== Bacillus subtilis yvcP (Uncharacterized transcriptional regulatory protein YvcP) ==

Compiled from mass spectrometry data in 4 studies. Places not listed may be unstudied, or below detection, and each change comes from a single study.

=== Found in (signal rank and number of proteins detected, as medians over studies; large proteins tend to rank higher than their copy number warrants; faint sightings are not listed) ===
- cultured cells: #1300 of 1900 (2 studies, 1100 to 1400)
- pellicle biofilm: #1600 of 2500 (1 study)

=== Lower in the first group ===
- 3% ethanol (60 min) vs untreated, in rsbRA/rsbS stop-codon strain [Bacillus subtilis PY79 cells with stop codons in rsbRA and rsbS and deletion of other stressosome components]: quantified only in Stop untreated (n=3)